Title: AP-1 complex subunit gamma (B3KXW5) in Homo sapiens

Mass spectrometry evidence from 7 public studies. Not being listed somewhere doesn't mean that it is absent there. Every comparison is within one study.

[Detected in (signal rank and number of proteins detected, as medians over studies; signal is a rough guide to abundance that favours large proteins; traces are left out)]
• T2 cells: no. 450 of 4700 (1 study)
• craniopharyngioma: no. 830 of 5300 (1 study)
• liver microtissues: no. 630 of 1300 (1 study)
• hTERT-BJ-5ta fibroblasts: no. 910 of 2300 (1 study)
• gingival fibroblasts (Homo sapiens with Human alphaherpesvirus 1): no. 1400 of 5200 (1 study)
• coronary artery smooth muscle cells: no. 1500 of 3600 (2 studies, 1300 to 1600)